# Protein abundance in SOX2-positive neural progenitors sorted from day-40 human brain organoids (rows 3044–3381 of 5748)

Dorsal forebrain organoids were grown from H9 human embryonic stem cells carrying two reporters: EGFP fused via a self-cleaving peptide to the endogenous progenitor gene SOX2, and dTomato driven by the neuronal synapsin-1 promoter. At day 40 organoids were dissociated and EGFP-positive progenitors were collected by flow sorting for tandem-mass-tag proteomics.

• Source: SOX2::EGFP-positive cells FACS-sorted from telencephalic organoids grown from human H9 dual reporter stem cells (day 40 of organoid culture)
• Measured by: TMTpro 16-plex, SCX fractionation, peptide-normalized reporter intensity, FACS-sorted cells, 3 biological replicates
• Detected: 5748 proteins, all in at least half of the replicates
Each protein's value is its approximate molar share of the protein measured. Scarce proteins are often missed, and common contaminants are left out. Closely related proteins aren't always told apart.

3044. tRNA selenocysteine 1-associated protein 1 (TRNAU1AP); 69 ppm
3045. Leucine-rich repeat and calponin homology domain-containing protein 2 (LRCH2); 69 ppm
3046. U3 small nucleolar RNA-interacting protein 2 (RRP9); 69 ppm
3047. Nucleoside diphosphate kinase 3 (NME3); 69 ppm
3048. PDZ and LIM domain protein 4 (PDLIM4); 69 ppm
3049. Geranylgeranyl transferase type-2 subunit beta (RABGGTB); 69 ppm
3050. ATP-dependent Clp protease proteolytic subunit, mitochondrial (CLPP); 69 ppm
3051. Monoacylglycerol lipase ABHD6 (ABHD6); 69 ppm
3052. DnaJ homolog subfamily C member 3 (DNAJC3); 69 ppm
3053. SRSF protein kinase 1 (SRPK1); 69 ppm
3054. NudC domain-containing protein 3 (NUDCD3); 69 ppm
3055. Fermitin family homolog 2 (FERMT2); 69 ppm
3056. Catenin alpha-2 (CTNNA2); 69 ppm
3057. BRISC and BRCA1-A complex member 2 (BABAM2); 69 ppm
3058. Polycomb group RING finger protein 2 (PCGF2); 69 ppm
3059. HLA class I histocompatibility antigen, A alpha chain (HLA-A); 69 ppm
3060. BTB/POZ domain-containing protein KCTD15 (KCTD15); 69 ppm
3061. Stromal cell-derived factor 2 (SDF2); 68 ppm
3062. Acylphosphatase-2 (ACYP2); 68 ppm
3063. Probable RNA-binding protein EIF1AD (EIF1AD); 68 ppm
3064. Elongation factor-like GTPase 1 (EFL1); 68 ppm
3065. Thymidine kinase, cytosolic (TK1); 68 ppm
3066. Tyrosyl-DNA phosphodiesterase 1 (TDP1); 68 ppm
3067. Leucine--tRNA ligase, mitochondrial (LARS2); 68 ppm
3068. FERM, ARHGEF and pleckstrin domain-containing protein 1 (FARP1); 68 ppm
3069. NF-kappa-B-repressing factor (NKRF); 68 ppm
3070. Pygopus homolog 1 (PYGO1); 68 ppm
3071. Cadherin-2 (CDH2); 68 ppm
3072. Ribonucleoside-diphosphate reductase subunit M2 (RRM2); 68 ppm
3073. Large subunit GTPase 1 homolog (LSG1); 68 ppm
3074. Kinetochore protein Nuf2 (NUF2); 68 ppm
3075. Uroporphyrinogen-III synthase (Mgu); 68 ppm
3076. BCL11 transcription factor A (BCL11A); 68 ppm
3077. ER membrane protein complex subunit 10 (EMC10); 68 ppm
3078. Switch-associated protein 70 (SWAP70); 68 ppm
3079. Golgi-associated plant pathogenesis-related protein 1 (GLIPR2); 68 ppm
3080. Very long chain fatty acid elongase 5 (ELOVL5); 67 ppm
3081. Alanine aminotransferase 2 (GPT2); 67 ppm
3082. Deubiquitinase OTUD6B (OTUD6B); 67 ppm
3083. Serine beta-lactamase-like protein LACTB, mitochondrial (LACTB); 67 ppm
3084. Exocyst complex component 2 (EXOC2); 67 ppm
3085. Ribonuclease P protein subunit p29 (POP4); 67 ppm
3086. Diphosphoinositol polyphosphate phosphohydrolase 2 (NUDT4); 67 ppm
3087. Transmembrane protein 230 (TMEM230); 67 ppm
3088. Vacuolar fusion protein CCZ1 homolog (CCZ1); 67 ppm
3089. Integrator complex subunit 3 (INTS3); 67 ppm
3090. Zinc finger protein 830 (ZNF830); 67 ppm
3091. Ganglioside-induced differentiation-associated protein 1-like 1 (GDAP1L1); 67 ppm
3092. N-acetylgalactosamine-6-sulfatase (GALNS); 67 ppm
3093. Ras-related protein Rab-28 (RAB28); 67 ppm
3094. Ubiquitin carboxyl-terminal hydrolase 24 (USP24); 67 ppm
3095. Homer protein homolog 3 (HOMER3); 67 ppm
3096. Complex I intermediate-associated protein 30, mitochondrial (NDUFAF1); 67 ppm
3097. Uncharacterized protein C1orf50 (C1orf50); 67 ppm
3098. Ceramide synthase 1 (CERS1); 67 ppm
3099. 5'-AMP-activated protein kinase catalytic subunit alpha-1 (PRKAA1); 67 ppm
3100. Histone-lysine N-methyltransferase SETD7 (SETD7); 67 ppm
3101. Reticulon-3 (RTN3); 67 ppm
3102. BRISC and BRCA1-A complex member 1 (BABAM1); 67 ppm
3103. Protein flightless-1 homolog (FLII); 67 ppm
3104. Single-strand selective monofunctional uracil DNA glycosylase (SMUG1); 67 ppm
3105. Ribosomal RNA processing protein 1 homolog A (RRP1); 67 ppm
3106. Mediator of RNA polymerase II transcription subunit 27 (MED27); 67 ppm
3107. Lysine-specific demethylase 5C (KDM5C); 67 ppm
3108. Deoxynucleotidyltransferase terminal-interacting protein 2 (DNTTIP2); 66 ppm
3109. Extended synaptotagmin-1 (ESYT1); 66 ppm
3110. Importin-8 (IPO8); 66 ppm
3111. WD repeat domain phosphoinositide-interacting protein 2 (WIPI2); 66 ppm
3112. Protein arginine N-methyltransferase 3 (PRMT3); 66 ppm
3113. PTB domain-containing engulfment adapter protein 1 (GULP1); 66 ppm
3114. MAP kinase-activated protein kinase 2 (MAPKAPK2); 66 ppm
3115. Ubiquinone biosynthesis protein COQ9, mitochondrial (COQ9); 66 ppm
3116. Short/branched chain specific acyl-CoA dehydrogenase, mitochondrial (ACADSB); 66 ppm
3117. Ubiquitin carboxyl-terminal hydrolase 3 (USP3); 66 ppm
3118. Glycosyltransferase 8 domain-containing protein 1 (GLT8D1); 66 ppm
3119. Ceramide-1-phosphate transfer protein (CPTP); 66 ppm
3120. Probable cytosolic iron-sulfur protein assembly protein CIAO1 (CIAO1); 66 ppm
3121. Capping protein-inhibiting regulator of actin dynamics (CRACD); 66 ppm
3122. Zinc finger protein 512B (ZNF512B); 66 ppm
3123. UPF0696 protein C11orf68 (C11orf68); 66 ppm
3124. Tubulin-specific chaperone E (TBCE); 66 ppm
3125. 60S ribosomal export protein NMD3 (NMD3); 66 ppm
3126. RAC-gamma serine/threonine-protein kinase (AKT3); 66 ppm
3127. COMM domain-containing protein 9 (COMMD9); 66 ppm
3128. Nibrin (NBN); 66 ppm
3129. Protein Niban 2 (NIBAN2); 66 ppm
3130. Ciliary neurotrophic factor receptor subunit alpha (CNTFR); 66 ppm
3131. E3 ubiquitin-protein ligase RNF113A (RNF113A); 66 ppm
3132. DNA mismatch repair protein Msh3 (MSH3); 66 ppm
3133. Homeobox protein cut-like 1 (CUX1); 66 ppm
3134. Adipose-secreted signaling protein (ADISSP); 66 ppm
3135. Ribonuclease P protein subunit p25 (RPP25); 66 ppm
3136. Superkiller complex protein 3 (SKIC3); 66 ppm
3137. Alpha-N-acetylgalactosaminidase (NAGA); 66 ppm
3138. Vacuolar protein sorting-associated protein 51 homolog (VPS51); 66 ppm
3139. Bromodomain-containing protein 1 (BRD1); 65 ppm
3140. Lymphoid-specific helicase (HELLS); 65 ppm
3141. Nucleoporin NUP188 (NUP188); 65 ppm
3142. Ankycorbin (RAI14); 65 ppm
3143. Glomulin (GLMN); 65 ppm
3144. Cdc42-interacting protein 4 (TRIP10); 65 ppm
3145. Angio-associated migratory cell protein (AAMP); 65 ppm
3146. Microtubule-associated protein RP/EB family member 3 (MAPRE3); 65 ppm
3147. Nuclear cap-binding protein subunit 3 (NCBP3); 65 ppm
3148. Threonine--tRNA ligase, mitochondrial (TARS2); 65 ppm
3149. Large ribosomal subunit protein mL46 (MRPL46); 65 ppm
3150. RNA-binding motif protein, X-linked 2 (RBMX2); 65 ppm
3151. Protein FAM76B (FAM76B); 65 ppm
3152. Heparan sulfate 2-O-sulfotransferase 1 (HS2ST1); 65 ppm
3153. Proline-rich protein 36 (PRR36); 65 ppm
3154. WASH complex subunit 3 (WASHC3); 65 ppm
3155. RING finger protein unkempt homolog (UNK); 65 ppm
3156. Cell division cycle protein 23 homolog (CDC23); 65 ppm
3157. Trans-Golgi network integral membrane protein 2 (TGOLN2); 65 ppm
3158. Transcription factor RFX3 (RFX3); 65 ppm
3159. Girdin (CCDC88A); 65 ppm
3160. Heat shock factor protein 1 (HSF1); 65 ppm
3161. Dual specificity protein phosphatase 12 (DUSP12); 65 ppm
3162. Rho GTPase-activating protein 17 (ARHGAP17); 65 ppm
3163. TRPM8 channel-associated factor 1 (TCAF1); 65 ppm
3164. Large ribosomal subunit protein mL66 (MRPS18A); 64 ppm
3165. Pyridoxal-dependent decarboxylase domain-containing protein 1 (PDXDC1); 64 ppm
3166. Nidogen-1 (NID1); 64 ppm
3167. RNA-binding protein 33 (RBM33); 64 ppm
3168. Mitochondrial carnitine/acylcarnitine carrier protein (SLC25A20); 64 ppm
3169. Ras association domain-containing protein 2 (RASSF2); 64 ppm
3170. Centrin-3 (CETN3); 64 ppm
3171. RING finger and CHY zinc finger domain-containing protein 1 (RCHY1); 64 ppm
3172. Protein ELYS (AHCTF1); 64 ppm
3173. Splicing factor, arginine/serine-rich 19 (SCAF1); 64 ppm
3174. Integrator complex subunit 12 (INTS12); 64 ppm
3175. MTOR-associated protein MEAK7 (MEAK7); 64 ppm
3176. Serine/arginine-rich splicing factor 12 (SRSF12); 64 ppm
3177. Protoporphyrinogen oxidase (PPOX); 64 ppm
3178. Small ribosomal subunit protein mS35 (MRPS35); 64 ppm
3179. Glycogen phosphorylase, liver form (PYGL); 64 ppm
3180. Uncharacterized protein CXorf38 (CXorf38); 64 ppm
3181. AP2-associated protein kinase 1 (AAK1); 64 ppm
3182. Adaptin ear-binding coat-associated protein 2 (NECAP2); 64 ppm
3183. Vesicle transport protein SEC20 (BNIP1); 64 ppm
3184. Lambda-crystallin homolog (CRYL1); 64 ppm
3185. APC membrane recruitment protein 2 (AMER2); 64 ppm
3186. NBAS subunit of NRZ tethering complex (NBAS); 64 ppm
3187. Procollagen-lysine,2-oxoglutarate 5-dioxygenase 2 (PLOD2); 64 ppm
3188. Sideroflexin-5 (SFXN5); 64 ppm
3189. Conserved oligomeric Golgi complex subunit 7 (COG7); 64 ppm
3190. Pyruvate carboxylase, mitochondrial (PC); 64 ppm
3191. UPF0690 protein C1orf52 (C1orf52); 64 ppm
3192. Cap-specific mRNA (nucleoside-2'-O-)-methyltransferase 1 (CMTR1); 64 ppm
3193. Mitogen-activated protein kinase 7 (MAPK7); 64 ppm
3194. Proton-coupled zinc antiporter SLC30A9, mitochondrial (SLC30A9); 64 ppm
3195. Pirin (PIR); 64 ppm
3196. RNA 3'-terminal phosphate cyclase-like protein (RCL1); 63 ppm
3197. ATPase family gene 2 protein homolog A (AFG2A); 63 ppm
3198. Myc box-dependent-interacting protein 1 (BIN1); 63 ppm
3199. Signal recognition particle receptor subunit alpha (SRPRA); 63 ppm
3200. Spartin (SPART); 63 ppm
3201. A-kinase anchor protein 17A (AKAP17A); 63 ppm
3202. Transportin-2 (TNPO2); 63 ppm
3203. Serine/threonine-protein kinase 38 (STK38); 63 ppm
3204. Actin-histidine N-methyltransferase (SETD3); 63 ppm
3205. Exocyst complex component 8 (EXOC8); 63 ppm
3206. Protein PALS2 (PALS2); 63 ppm
3207. Mitochondrial import inner membrane translocase subunit Tim10 B (TIMM10B); 63 ppm
3208. RNA-binding protein MEX3A (MEX3A); 63 ppm
3209. Kinesin-like protein KIF3A (KIF3A); 63 ppm
3210. Protein transport protein Sec24D (SEC24D); 63 ppm
3211. YTH domain-containing family protein 1 (YTHDF1); 63 ppm
3212. GrpE protein homolog 2, mitochondrial (GRPEL2); 63 ppm
3213. NF-kappa-B essential modulator (IKBKG); 63 ppm
3214. Protein transport protein Sec24A (SEC24A); 63 ppm
3215. RRP12-like protein (RRP12); 63 ppm
3216. Calcium/calmodulin-dependent protein kinase type IV (CAMK4); 63 ppm
3217. Nucleolar GTP-binding protein 2 (GNL2); 63 ppm
3218. Zinc finger protein 143 (ZNF143); 63 ppm
3219. UPF0449 protein C19orf25 (C19orf25); 63 ppm
3220. Vacuole membrane protein 1 (VMP1); 63 ppm
3221. Activator of basal transcription 1 (ABT1); 63 ppm
3222. Actin-related protein 2/3 complex subunit 1B (ARPC1B); 63 ppm
3223. Serine/threonine-protein kinase MRCK beta (CDC42BPB); 63 ppm
3224. Proteasome adapter and scaffold protein ECM29 (ECPAS); 63 ppm
3225. Caspase-2 (CASP2); 62 ppm
3226. U3 small nucleolar ribonucleoprotein protein IMP4 (IMP4); 62 ppm
3227. sn-1-specific diacylglycerol lipase ABHD11 (ABHD11); 62 ppm
3228. Iron-sulfur cluster assembly 1 homolog, mitochondrial (ISCA1); 62 ppm
3229. Lysine-specific demethylase RSBN1L (RSBN1L); 62 ppm
3230. Lysosome-associated membrane glycoprotein 2 (LAMP2); 62 ppm
3231. Galectin-3 (LGALS3); 62 ppm
3232. Chromatin assembly factor 1 subunit A (CHAF1A); 62 ppm
3233. Optineurin (OPTN); 62 ppm
3234. Syntaxin-binding protein 3 (STXBP3); 62 ppm
3235. RNA polymerase-associated protein LEO1 (LEO1); 62 ppm
3236. Tetratricopeptide repeat protein 38 (TTC38); 62 ppm
3237. Oligoribonuclease, mitochondrial (REXO2); 62 ppm
3238. Ribosome biogenesis protein BMS1 homolog (BMS1); 62 ppm
3239. Intersectin-1 (ITSN1); 62 ppm
3240. Cilia- and flagella-associated protein 298 (CFAP298); 62 ppm
3241. Heat shock 70 kDa protein 14 (HSPA14); 62 ppm
3242. CTTNBP2 N-terminal-like protein (CTTNBP2NL); 62 ppm
3243. Signal transducer and activator of transcription 5B (STAT5B); 62 ppm
3244. Polyamine-modulated factor 1 (PMF1); 62 ppm
3245. Neuronal calcium sensor 1 (NCS1); 62 ppm
3246. Tyrosine--tRNA ligase, mitochondrial (YARS2); 62 ppm
3247. Unconventional myosin-XVIIIa (MYO18A); 62 ppm
3248. RING1 and YY1-binding protein (RYBP); 62 ppm
3249. Insulin-like growth factor-binding protein 5 (IGFBP5); 62 ppm
3250. NADPH:adrenodoxin oxidoreductase, mitochondrial (FDXR); 62 ppm
3251. Centrosomal protein of 97 kDa (CEP97); 62 ppm
3252. Methionine synthase (MTR); 62 ppm
3253. Sororin (CDCA5); 61 ppm
3254. Iron-sulfur cluster assembly 2 homolog, mitochondrial (ISCA2); 61 ppm
3255. Protein NEDD1 (NEDD1); 61 ppm
3256. WD repeat-containing protein 26 (WDR26); 61 ppm
3257. Ras GTPase-activating protein 1 (RASA1); 61 ppm
3258. Pumilio homolog 3 (PUM3); 61 ppm
3259. Mediator of RNA polymerase II transcription subunit 17 (MED17); 61 ppm
3260. Sortilin (SORT1); 61 ppm
3261. Kynurenine--oxoglutarate transaminase 1 (KYAT1); 61 ppm
3262. Tumor protein D52 (TPD52); 61 ppm
3263. Alpha-1,2-mannosyltransferase ALG9 (ALG9); 61 ppm
3264. POU domain, class 3, transcription factor 3 (POU3F3); 61 ppm
3265. Protein argonaute-2 (AGO2); 61 ppm
3266. 45 kDa calcium-binding protein (SDF4); 61 ppm
3267. Transcriptional coactivator YAP1 (YAP1); 61 ppm
3268. Acetyl-coenzyme A synthetase 2-like, mitochondrial (ACSS1); 61 ppm
3269. CCR4-NOT transcription complex subunit 10 (CNOT10); 61 ppm
3270. Galectin-3-binding protein (LGALS3BP); 61 ppm
3271. Mediator of RNA polymerase II transcription subunit 6 (MED6); 61 ppm
3272. Keratin, type I cytoskeletal 18 (KRT18); 61 ppm
3273. Regulator of nonsense transcripts 2 (UPF2); 61 ppm
3274. RalBP1-associated Eps domain-containing protein 1 (REPS1); 61 ppm
3275. 3-hydroxyisobutyrate dehydrogenase, mitochondrial (HIBADH); 61 ppm
3276. Probable ATP-dependent RNA helicase DDX56 (DDX56); 61 ppm
3277. Transcription factor 20 (TCF20); 61 ppm
3278. Spastin (SPAST); 61 ppm
3279. Inositol hexakisphosphate kinase 1 (IP6K1); 61 ppm
3280. Large ribosomal subunit protein mL64 (GADD45GIP1); 60 ppm
3281. Stonin-2 (STON2); 60 ppm
3282. Zinc finger MYND domain-containing protein 11 (ZMYND11); 60 ppm
3283. Serine/threonine-protein kinase WNK1 (WNK1); 60 ppm
3284. Junctional adhesion molecule B (JAM2); 60 ppm
3285. Protein farnesyltransferase subunit beta (FNTB); 60 ppm
3286. Creatine kinase U-type, mitochondrial (CKMT1A); 60 ppm
3287. BLOC-1-related complex subunit 5 (BORCS5); 60 ppm
3288. D-beta-hydroxybutyrate dehydrogenase, mitochondrial (BDH1); 60 ppm
3289. Poly(rC)-binding protein 3 (PCBP3); 60 ppm
3290. ATP synthase subunit s, mitochondrial (DMAC2L); 60 ppm
3291. (3R)-3-hydroxyacyl-CoA dehydrogenase (HSD17B8); 60 ppm
3292. Nonsense-mediated mRNA decay factor SMG9 (SMG9); 60 ppm
3293. E3 ubiquitin-protein ligase ARIH2 (ARIH2); 60 ppm
3294. Cytochrome c oxidase assembly protein COX16 homolog, mitochondrial (COX16); 60 ppm
3295. Protein YIPF4 (YIPF4); 60 ppm
3296. Chitinase domain-containing protein 1 (CHID1); 60 ppm
3297. M-phase phosphoprotein 8 (MPHOSPH8); 60 ppm
3298. Protein transport protein Sec23B (SEC23B); 60 ppm
3299. Rab-like protein 6 (RABL6); 60 ppm
3300. Scaffold protein ILK (ILK); 60 ppm
3301. Mediator of RNA polymerase II transcription subunit 4 (MED4); 60 ppm
3302. Upstream stimulatory factor 1 (USF1); 60 ppm
3303. E3 ubiquitin-protein ligase RBBP6 (RBBP6); 60 ppm
3304. Amphiphysin (AMPH); 60 ppm
3305. Peptidyl-prolyl cis-trans isomerase FKBP9 (FKBP9); 60 ppm
3306. Sorting nexin-4 (SNX4); 60 ppm
3307. Histone acetyltransferase KAT7 (KAT7); 60 ppm
3308. Type 1 phosphatidylinositol 4,5-bisphosphate 4-phosphatase (PIP4P1); 60 ppm
3309. Protein unc-45 homolog A (UNC45A); 60 ppm
3310. Ribonucleases P/MRP protein subunit POP1 (POP1); 60 ppm
3311. Transducin beta-like protein 3 (TBL3); 60 ppm
3312. Delta-aminolevulinic acid dehydratase (ALAD); 60 ppm
3313. Membrane-bound glycerophospholipid O-acyltransferase 2 (MBOAT2); 60 ppm
3314. Zinc finger CCHC domain-containing protein 8 (ZCCHC8); 60 ppm
3315. Serine/threonine-protein phosphatase CPPED1 (CPPED1); 60 ppm
3316. Retinol dehydrogenase 13 (RDH13); 60 ppm
3317. Mitofusin-2 (MFN2); 60 ppm
3318. Glutamyl-tRNA(Gln) amidotransferase subunit C, mitochondrial (GATC); 60 ppm
3319. Centromere protein V-like protein 3 (CENPVL3); 60 ppm
3320. Phosphatidylinositol 4-phosphate 5-kinase type-1 gamma (PIP5K1C); 60 ppm
3321. Large ribosomal subunit protein bL35m (MRPL35); 60 ppm
3322. Armadillo repeat-containing protein 6 (ARMC6); 60 ppm
3323. Renin receptor (ATP6AP2); 59 ppm
3324. Putative RNA-binding protein 15B (RBM15B); 59 ppm
3325. E3 SUMO-protein ligase ZNF451 (ZNF451); 59 ppm
3326. Adrenodoxin, mitochondrial (FDX1); 59 ppm
3327. Nuclear receptor subfamily 2 group E member 1 (NR2E1); 59 ppm
3328. Torsin-1A (TOR1A); 59 ppm
3329. REST corepressor 3 (RCOR3); 59 ppm
3330. Origin recognition complex subunit 3 (ORC3); 59 ppm
3331. Caspase-7 (CASP7); 59 ppm
3332. ARL14 effector protein (ARL14EP); 59 ppm
3333. U3 small nucleolar RNA-associated protein 14 homolog A (UTP14A); 59 ppm
3334. Haloacid dehalogenase-like hydrolase domain-containing protein 3 (HDHD3); 59 ppm
3335. Myotubularin-related protein 9 (MTMR9); 59 ppm
3336. Nucleolar protein 11 (NOL11); 59 ppm
3337. Deoxyhypusine synthase (DHPS); 59 ppm
3338. Target of rapamycin complex subunit LST8 (MLST8); 59 ppm
3339. Ceramide transfer protein (CERT1); 59 ppm
3340. STAM-binding protein (STAMBP); 59 ppm
3341. Ataxin-2 (ATXN2); 59 ppm
3342. Zinc finger protein 358 (ZNF358); 59 ppm
3343. Glycylpeptide N-tetradecanoyltransferase 2 (NMT2); 59 ppm
3344. Steroid receptor RNA activator 1 (SRA1); 59 ppm
3345. [Pyruvate dehydrogenase [acetyl-transferring]]-phosphatase 1, mitochondrial (PDP1); 59 ppm
3346. General transcription and DNA repair factor IIH helicase subunit XPD (ERCC2); 59 ppm
3347. Protein FAM177A1 (FAM177A1); 59 ppm
3348. Golgi-associated PDZ and coiled-coil motif-containing protein (GOPC); 59 ppm
3349. Deoxycytidylate deaminase (DCTD); 59 ppm
3350. Putative protein-lysine deacylase ABHD14B (ABHD14B); 59 ppm
3351. Striatin-interacting protein 1 (STRIP1); 59 ppm
3352. Calcium-dependent secretion activator 1 (CADPS); 58 ppm
3353. SCY1-like protein 2 (SCYL2); 58 ppm
3354. T-box brain protein 1 (TBR1); 58 ppm
3355. SPARC (SPARC); 58 ppm
3356. N-sulphoglucosamine sulphohydrolase (SGSH); 58 ppm
3357. Protein AAR2 homolog (AAR2); 58 ppm
3358. NAD-dependent protein deacetylase sirtuin-2 (SIRT2); 58 ppm
3359. Rootletin (CROCC); 58 ppm
3360. Histone deacetylase 3 (HDAC3); 58 ppm
3361. Protein odr-4 homolog (ODR4); 58 ppm
3362. MMS19 nucleotide excision repair protein homolog (MMS19); 58 ppm
3363. Kinesin-like protein KIF11 (KIF11); 58 ppm
3364. Prostaglandin reductase 3 (PTGR3); 58 ppm
3365. Gem-associated protein 8 (GEMIN8); 58 ppm
3366. U3 small nucleolar RNA-associated protein 15 homolog (UTP15); 58 ppm
3367. Tubulin beta-6 chain (TUBB6); 58 ppm
3368. RPA-interacting protein (RPAIN); 58 ppm
3369. Vezatin (VEZT); 58 ppm
3370. Lysine-specific demethylase 4B (KDM4B); 58 ppm
3371. Atlastin-3 (ATL3); 58 ppm
3372. Guanine nucleotide-binding protein G(z) subunit alpha (GNAZ); 58 ppm
3373. Histone H1t (H1-6); 58 ppm
3374. DnaJ homolog subfamily B member 5 (DNAJB5); 58 ppm
3375. Geranylgeranyl pyrophosphate synthase (GGPS1); 58 ppm
3376. Ran-binding protein 6 (RANBP6); 58 ppm
3377. Something about silencing protein 10 (UTP3); 57 ppm
3378. Large ribosomal subunit protein bL20m (MRPL20); 57 ppm
3379. Seipin (BSCL2); 57 ppm
3380. Arginase-2, mitochondrial (ARG2); 57 ppm
3381. Monocarboxylate transporter 8 (SLC16A2); 57 ppm